HADHA, Hydroxyacyl-coenzyme A dehydrogenase/3-ketoacyl-coenzyme A thiolase/enoyl-coenzyme A hydratase (Trifunctional protein) alpha subunit, Ovis aries

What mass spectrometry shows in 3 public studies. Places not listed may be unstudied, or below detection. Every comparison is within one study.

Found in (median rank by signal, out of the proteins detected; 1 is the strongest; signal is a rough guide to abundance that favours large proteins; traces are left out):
- liver  #120 of 3400 (1 study)
- lymphatic muscle cells  #170 of 770 (1 study)
- sperm  #190 of 580 (1 study)